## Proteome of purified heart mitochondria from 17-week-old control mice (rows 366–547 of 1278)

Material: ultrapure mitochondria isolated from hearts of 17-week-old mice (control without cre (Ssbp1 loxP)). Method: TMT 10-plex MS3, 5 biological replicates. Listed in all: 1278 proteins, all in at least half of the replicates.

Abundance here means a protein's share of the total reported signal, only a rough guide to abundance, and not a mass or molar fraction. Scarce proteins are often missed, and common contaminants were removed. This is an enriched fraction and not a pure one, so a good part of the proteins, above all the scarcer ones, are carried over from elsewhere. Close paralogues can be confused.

- Small ribosomal subunit protein uS11m (Mrps11) — 140 ppm, annotated in: mitochondrion
- Kynurenine--oxoglutarate transaminase 3 (Kyat3) — 140 ppm
- Mitochondrial carrier homolog 2 (Mtch2) — 140 ppm, annotated in: mitochondrion
- Catalase (Cat) — 140 ppm, annotated in: peroxisome
- Large ribosomal subunit protein eL21 (Rpl21) — 140 ppm, annotated in: cytoplasm and cytosol
- Large ribosomal subunit protein bL17m (Mrpl17) — 140 ppm, annotated in: mitochondrion
- Mitochondrial 10-formyltetrahydrofolate dehydrogenase (Aldh1l2) — 140 ppm, annotated in: mitochondrion
- Serine beta-lactamase-like protein LACTB, mitochondrial (Lactb) — 140 ppm, annotated in: mitochondrion
- Amine oxidase [flavin-containing] B (Maob) — 140 ppm, annotated in: mitochondrion
- Prostamide/prostaglandin F synthase (Prxl2b) — 130 ppm, annotated in: cytoplasm and cytosol
- Oxaloacetate tautomerase Fahd2a, mitochondrial (Fahd2a) — 130 ppm, annotated in: mitochondrion
- Cytochrome c oxidase subunit 6A2, mitochondrial (Cox6a2) — 130 ppm, annotated in: mitochondrion
- Iron-sulfur cluster co-chaperone protein HscB (Hscb) — 130 ppm, annotated in: cytoplasm and mitochondrion
- Transmembrane protein 65 (Tmem65) — 130 ppm, annotated in: cell membrane and mitochondrion
- Glyoxylate reductase/hydroxypyruvate reductase (Grhpr) — 130 ppm
- Omega-amidase NIT2 (Nit2) — 130 ppm, annotated in: cytoplasm
- Enoyl-CoA hydratase domain-containing protein 2, mitochondrial (Echdc2) — 130 ppm, annotated in: mitochondrion
- NADPH-dependent 3-demethoxyubiquinone 3-hydroxylase, mitochondrial (Coq7) — 130 ppm, annotated in: mitochondrion
- Small ribosomal subunit protein uS14m (Mrps14) — 130 ppm, annotated in: mitochondrion
- Troponin C, slow skeletal and cardiac muscles (Tnnc1) — 130 ppm
- Large ribosomal subunit protein mL40 (Mrpl40) — 130 ppm, annotated in: mitochondrion
- Cytochrome b5 (Cyb5a) — 130 ppm, annotated in: endoplasmic reticulum and microsome membrane
- Thiosulfate sulfurtransferase (Tst) — 130 ppm, annotated in: mitochondrion
- NADH dehydrogenase [ubiquinone] 1 alpha subcomplex assembly factor 2 (Ndufaf2) — 130 ppm, annotated in: mitochondrion
- Endonuclease G, mitochondrial (Endog) — 130 ppm, annotated in: mitochondrion
- Peptidyl-prolyl cis-trans isomerase A (Ppia) — 130 ppm, annotated in: cytoplasm and secreted
- Small integral membrane protein 20 (Smim20) — 130 ppm, annotated in: mitochondrion and secreted
- Mitochondrial import inner membrane translocase subunit Tim13 (Timm13) — 120 ppm, annotated in: mitochondrion
- Aflatoxin B1 aldehyde reductase member 2 (Akr7a2) — 120 ppm, annotated in: mitochondrion and Golgi
- Phospholipid hydroperoxide glutathione peroxidase GPX4 (Gpx4) — 120 ppm, annotated in: mitochondrion and cytoplasm
- Cysteine and glycine-rich protein 3 (Csrp3) — 120 ppm, annotated in: nucleus and cytoplasm
- Large ribosomal subunit protein mL63 (Mrpl57) — 120 ppm, annotated in: mitochondrion
- Histone H4 (H4c1) — 120 ppm, annotated in: nucleus and chromosome
- Large ribosomal subunit protein uL3m (Mrpl3) — 120 ppm, annotated in: mitochondrion
- Small ribosomal subunit protein mS35 (Mrps35) — 120 ppm, annotated in: mitochondrion
- Cytochrome c oxidase assembly factor 3 homolog, mitochondrial (Coa3) — 120 ppm, annotated in: mitochondrion
- Glutamyl-tRNA(Gln) amidotransferase subunit C, mitochondrial (Gatc) — 120 ppm, annotated in: mitochondrion
- Persulfide dioxygenase ETHE1, mitochondrial (Ethe1) — 120 ppm, annotated in: cytoplasm and nucleus
- Apolipoprotein B-100 (Apob) — 120 ppm, annotated in: cytoplasm and secreted
- Large ribosomal subunit protein mL49 (Mrpl49) — 120 ppm, annotated in: mitochondrion
- Talin-1 (Tln1) — 120 ppm, annotated in: cell projection and ruffle membrane
- Large ribosomal subunit protein mL39 (Mrpl39) — 120 ppm, annotated in: mitochondrion
- NADP-dependent malic enzyme, mitochondrial (Me3) — 120 ppm, annotated in: mitochondrion
- Sulfide:quinone oxidoreductase, mitochondrial (Sqor) — 120 ppm, annotated in: mitochondrion
- Sepiapterin reductase (Spr) — 120 ppm
- Small ribosomal subunit protein bS6m (Mrps6) — 110 ppm, annotated in: mitochondrion
- Carbonyl reductase [NADPH] 2 (Cbr2) — 110 ppm, annotated in: mitochondrion
- Large ribosomal subunit protein eL31 (Rpl31) — 110 ppm, annotated in: cytoplasm
- Moesin (Msn) — 110 ppm, annotated in: cell membrane and cytoplasm
- Glycine cleavage system H protein, mitochondrial (Gcsh) — 110 ppm, annotated in: mitochondrion
- Isobutyryl-CoA dehydrogenase, mitochondrial (Acad8) — 110 ppm, annotated in: mitochondrion
- Large ribosomal subunit protein mL44 (Mrpl44) — 110 ppm, annotated in: mitochondrion
- Fibrinogen alpha chain (Fga) — 110 ppm, annotated in: secreted
- Ubiquinol-cytochrome c reductase complex assembly factor 5 (Uqcc5) — 110 ppm, annotated in: mitochondrion
- Alpha-methylacyl-CoA racemase (Amacr) — 110 ppm, annotated in: peroxisome and mitochondrion
- Protein-L-isoaspartate(D-aspartate) O-methyltransferase (Pcmt1) — 110 ppm, annotated in: cytoplasm and cytosol
- Vinculin (Vcl) — 110 ppm, annotated in: cell membrane and cell junction
- Transcription termination factor 2, mitochondrial (Mterf2) — 110 ppm, annotated in: mitochondrion
- Isochorismatase domain-containing protein 2A (Isoc2a) — 110 ppm, annotated in: cytoplasm and nucleus
- Complex I assembly factor ACAD9, mitochondrial (Acad9) — 110 ppm, annotated in: mitochondrion
- Large ribosomal subunit protein mL64 (Gadd45gip1) — 110 ppm, annotated in: mitochondrion and nucleus
- Mitochondrial fission regulator 1-like (Mtfr1l) — 110 ppm, annotated in: mitochondrion
- Small ribosomal subunit protein mS40 (Mrps18b) — 110 ppm, annotated in: mitochondrion
- Protein PET100 homolog, mitochondrial (Pet100) — 110 ppm, annotated in: membrane and mitochondrion
- Tryptophan--tRNA ligase, mitochondrial (Wars2) — 110 ppm, annotated in: mitochondrion
- Translation factor Guf1, mitochondrial (Guf1) — 110 ppm, annotated in: mitochondrion
- Medium-chain acyl-CoA ligase ACSF2, mitochondrial (Acsf2) — 110 ppm, annotated in: mitochondrion
- Large ribosomal subunit protein mL55 (Mrpl55) — 110 ppm, annotated in: mitochondrion
- Large ribosomal subunit protein eL8 (Rpl7a) — 110 ppm, annotated in: cytoplasm
- Retinol dehydrogenase 13 (Rdh13) — 110 ppm, annotated in: mitochondrion
- LYR motif-containing protein 9 (Lyrm9) — 110 ppm
- G-rich sequence factor 1 (Grsf1) — 110 ppm, annotated in: mitochondrion
- Cytochrome c oxidase assembly factor 7 (Coa7) — 110 ppm, annotated in: mitochondrion
- Large ribosomal subunit protein mL42 (Mrpl42) — 110 ppm, annotated in: mitochondrion
- Glutaryl-CoA dehydrogenase, mitochondrial (Gcdh) — 100 ppm, annotated in: mitochondrion
- Prelamin-A/C (Lmna) — 100 ppm, annotated in: nucleus and nucleoplasm
- NADH dehydrogenase [ubiquinone] 1 alpha subcomplex assembly factor 4 (Ndufaf4) — 100 ppm, annotated in: mitochondrion and membrane
- Ncbp2 antisense 2 (head to head) (Ncbp2as2) — 100 ppm
- 3'(2'),5'-bisphosphate nucleotidase 1 (Bpnt1) — 100 ppm
- Mitochondrial coenzyme A transporter SLC25A42 (Slc25a42) — 100 ppm, annotated in: mitochondrion
- ATP-dependent (S)-NAD(P)H-hydrate dehydratase (Naxd) — 100 ppm, annotated in: mitochondrion
- Apolipoprotein A-I (Apoa1) — 100 ppm, annotated in: secreted
- Large ribosomal subunit protein bL27m (Mrpl27) — 100 ppm, annotated in: mitochondrion
- Large ribosomal subunit protein uL13m (Mrpl13) — 100 ppm, annotated in: mitochondrion
- Cytosolic acyl coenzyme A thioester hydrolase (Acot7) — 100 ppm, annotated in: cytoplasm and cytosol
- DnaJ homolog subfamily C member 15 (Dnajc15) — 100 ppm, annotated in: mitochondrion
- Mitochondrial potassium channel (Ccdc51) — 100 ppm, annotated in: mitochondrion
- Arginine-hydroxylase NDUFAF5, mitochondrial (Ndufaf5) — 100 ppm, annotated in: mitochondrion
- Small ribosomal subunit protein mS29 (Dap3) — 100 ppm, annotated in: mitochondrion
- Translation initiation factor IF-3, mitochondrial (Mtif3) — 99 ppm, annotated in: mitochondrion
- Large ribosomal subunit protein eL24 (Rpl24) — 99 ppm, annotated in: cytoplasm
- Phenylalanine--tRNA ligase, mitochondrial (Fars2) — 97 ppm, annotated in: mitochondrion
- Large ribosomal subunit protein mL48 (Mrpl48) — 97 ppm, annotated in: mitochondrion
- Tyrosine--tRNA ligase, mitochondrial (Yars2) — 97 ppm, annotated in: mitochondrion
- Large ribosomal subunit protein uL15m (Mrpl15) — 96 ppm, annotated in: mitochondrion
- BolA-like protein 3 (Bola3) — 96 ppm, annotated in: mitochondrion
- Protein phosphatase Mn(2+)-dependent 1K (Ppm1k) — 96 ppm, annotated in: mitochondrion
- Large ribosomal subunit protein uL4m (Mrpl4) — 95 ppm, annotated in: mitochondrion
- Acyl-CoA-binding protein (Dbi) — 94 ppm, annotated in: endoplasmic reticulum and Golgi
- Mitochondrial import inner membrane translocase subunit Tim9 (Timm9) — 94 ppm, annotated in: mitochondrion
- Acyl-coenzyme A thioesterase 9, mitochondrial (Acot9/Acot10) — 94 ppm, annotated in: mitochondrion
- Mitochondrial import inner membrane translocase subunit TIM50 (Timm50) — 94 ppm, annotated in: mitochondrion
- Mitochondrial import receptor subunit TOM70 (Tomm70) — 94 ppm, annotated in: mitochondrion
- Large ribosomal subunit protein mL53 (Mrpl53) — 94 ppm, annotated in: mitochondrion
- AFG1-like ATPase (Afg1l) — 94 ppm, annotated in: mitochondrion
- Calcium uptake protein 1, mitochondrial (Micu1) — 93 ppm, annotated in: mitochondrion
- Large ribosomal subunit protein uL14m (Mrpl14) — 93 ppm, annotated in: mitochondrion
- ADP-ribose pyrophosphatase, mitochondrial (Nudt9) — 93 ppm, annotated in: mitochondrion
- Acyl-coenzyme A synthetase ACSM5, mitochondrial (Acsm5) — 93 ppm, annotated in: mitochondrion
- 14-3-3 protein gamma (Ywhag) — 92 ppm, annotated in: cytoplasm and cytosol
- Probable D-lactate dehydrogenase, mitochondrial (Ldhd) — 91 ppm, annotated in: mitochondrion
- Transitional endoplasmic reticulum ATPase (Vcp) — 91 ppm, annotated in: cytoplasm and cytosol
- NADPH:adrenodoxin oxidoreductase, mitochondrial (Fdxr) — 90 ppm, annotated in: mitochondrion
- Large ribosomal subunit protein mL46 (Mrpl46) — 90 ppm, annotated in: mitochondrion
- Synaptojanin-2-binding protein (Synj2bp) — 90 ppm, annotated in: mitochondrion and cytoplasm
- Albumin (Alb) — 88 ppm, annotated in: secreted
- Oxidoreductase-like domain-containing protein 1 (Oxld1) — 88 ppm
- Calcium-independent phospholipase A2-gamma (Pnpla8) — 88 ppm, annotated in: endoplasmic reticulum and mitochondrion
- [Pyruvate dehydrogenase (acetyl-transferring)] kinase isozyme 1, mitochondrial (Pdk1) — 87 ppm, annotated in: mitochondrion
- Myosin-7 (Myh7) — 87 ppm, annotated in: cytoplasm and myofibril
- Branched-chain alpha-ketoacid dehydrogenase kinase (Bckdk) — 86 ppm, annotated in: mitochondrion
- Mitochondrial import inner membrane translocase subunit Tim10 B (Timm10b) — 86 ppm, annotated in: mitochondrion
- 3-mercaptopyruvate sulfurtransferase (Mpst) — 85 ppm, annotated in: cytoplasm and mitochondrion
- Heat shock protein beta-1 (Hspb1) — 85 ppm, annotated in: cytoplasm and nucleus
- Oligoribonuclease, mitochondrial (Rexo2) — 83 ppm, annotated in: mitochondrion and cytoplasm
- Large ribosomal subunit protein uL13 (Rpl13a) — 83 ppm, annotated in: cytoplasm
- Receptor expression-enhancing protein (Reep5) — 82 ppm
- Large ribosomal subunit protein uL6 (Rpl9) — 82 ppm, annotated in: cytoplasm
- Annexin A2 (Anxa2) — 82 ppm, annotated in: secreted and extracellular space
- Malonyl-CoA decarboxylase, mitochondrial (Mlycd) — 82 ppm, annotated in: cytoplasm and mitochondrion
- Dihydropyrimidinase-related protein 2 (Dpysl2) — 82 ppm, annotated in: cytoplasm and cytosol
- EH domain-containing protein 2 (Ehd2) — 81 ppm, annotated in: cell membrane and membrane
- Sarcalumenin (Srl) — 80 ppm, annotated in: sarcoplasmic reticulum lumen and sarcoplasmic reticulum membrane
- ATP-dependent RNA helicase SUPV3L1, mitochondrial (Supv3l1) — 80 ppm, annotated in: nucleus and mitochondrion
- BolA-like protein 1 (Bola1) — 80 ppm, annotated in: mitochondrion
- Mitochondrial Rho GTPase 1 (Rhot1) — 80 ppm, annotated in: mitochondrion
- Pyruvate dehydrogenase phosphatase regulatory subunit, mitochondrial (Pdpr) — 79 ppm, annotated in: mitochondrion
- Microtubule-associated protein 4 (Map4) — 79 ppm, annotated in: cytoplasm and cytoskeleton
- Mitofusin-1 (Mfn1) — 79 ppm, annotated in: mitochondrion
- Protein HTATIP2 (Htatip2) — 79 ppm, annotated in: cytoplasm
- Metaxin-2 (Mtx2) — 79 ppm, annotated in: mitochondrion
- Myomesin-1 (Myom1) — 79 ppm, annotated in: cytoplasm and myofibril
- Small ribosomal subunit protein uS10 (Rps20) — 78 ppm, annotated in: cytoplasm
- Nicotinamide/nicotinic acid mononucleotide adenylyltransferase 3 (Nmnat3) — 78 ppm, annotated in: mitochondrion
- Mitochondrial carnitine/acylcarnitine carrier protein (Slc25a20) — 77 ppm, annotated in: mitochondrion
- NADH dehydrogenase [ubiquinone] 1 alpha subcomplex assembly factor 3 (Ndufaf3) — 77 ppm, annotated in: nucleus and mitochondrion
- Optic atrophy 3 protein homolog (Opa3) — 76 ppm, annotated in: mitochondrion
- Serine/threonine-protein phosphatase PGAM5, mitochondrial (Pgam5) — 76 ppm, annotated in: mitochondrion
- Perilipin-4 (Plin4) — 75 ppm, annotated in: cell membrane and cytoplasm
- Electron transfer flavoprotein regulatory factor 1 (Etfrf1) — 74 ppm, annotated in: mitochondrion
- Ubiquinone biosynthesis protein COQ4 homolog, mitochondrial (Coq4) — 74 ppm, annotated in: mitochondrion
- Myosin-8 (Myh8) — 74 ppm, annotated in: cytoplasm and myofibril
- Plectin (Plec) — 74 ppm, annotated in: cytoplasm and cytoskeleton
- Calsequestrin-2 (Casq2) — 74 ppm, annotated in: sarcoplasmic reticulum lumen
- Dihydropteridine reductase (Qdpr) — 74 ppm
- Probable cysteine--tRNA ligase, mitochondrial (Cars2) — 74 ppm, annotated in: mitochondrion
- Cytochrome b5 type B (Cyb5b) — 74 ppm, annotated in: mitochondrion
- Surfeit locus protein 1 (Surf1) — 73 ppm, annotated in: mitochondrion
- Mitochondrial antiviral-signaling protein (Mavs) — 73 ppm, annotated in: mitochondrion and peroxisome
- Threonine--tRNA ligase, mitochondrial (Tars2) — 73 ppm, annotated in: mitochondrion
- L-2-hydroxyglutarate dehydrogenase, mitochondrial (L2hgdh) — 73 ppm, annotated in: mitochondrion
- Iron-sulfur cluster assembly 2 homolog, mitochondrial (Isca2) — 72 ppm, annotated in: mitochondrion
- Small ribosomal subunit protein mS37 (Chchd1) — 72 ppm, annotated in: mitochondrion and nucleus
- Large ribosomal subunit protein eL18 (Rpl18) — 72 ppm, annotated in: cytoplasm and cytosol
- Pterin-4-alpha-carbinolamine dehydratase 2 (Pcbd2) — 72 ppm
- Mitochondrial peptide methionine sulfoxide reductase (Msra) — 71 ppm, annotated in: mitochondrion and cytoplasm
- Mitochondrial outer membrane protein SLC25A46 (Slc25a46) — 71 ppm, annotated in: mitochondrion
- Small ribosomal subunit protein bS1m (Mrps28) — 71 ppm, annotated in: mitochondrion
- Ferredoxin-2, mitochondrial (Fdx2) — 70 ppm, annotated in: mitochondrion
- Cytochrome b-c1 complex subunit 10 (Uqcr11) — 70 ppm, annotated in: mitochondrion
- Heat shock protein beta-6 (Hspb6) — 70 ppm, annotated in: cytoplasm and nucleus
- CCA tRNA nucleotidyltransferase 1, mitochondrial (Trnt1) — 70 ppm, annotated in: mitochondrion and cytoplasm
- Acyl-protein thioesterase 1 (Lypla1) — 70 ppm, annotated in: cytoplasm and cell membrane
- Nondiscriminating glutamyl-tRNA synthetase EARS2, mitochondrial (Ears2) — 70 ppm, annotated in: mitochondrion
- Mitochondrial transcription rescue factor 1 (Mtres1) — 69 ppm, annotated in: mitochondrion
- Prostaglandin reductase-3 (Ptgr3) — 69 ppm, annotated in: peroxisome
- NADH dehydrogenase [ubiquinone] 1 alpha subcomplex subunit 11 (Ndufa11) — 68 ppm, annotated in: mitochondrion
- SPRY domain-containing protein 4 (Spryd4) — 68 ppm
- Small integral membrane protein 8 (Smim8) — 68 ppm, annotated in: membrane
- Large ribosomal subunit protein uL24 (Rpl26) — 67 ppm, annotated in: cytoplasm
- Large ribosomal subunit protein P2 (Rplp2) — 67 ppm
- Pyruvate kinase PKM (Pkm) — 66 ppm, annotated in: cytoplasm and nucleus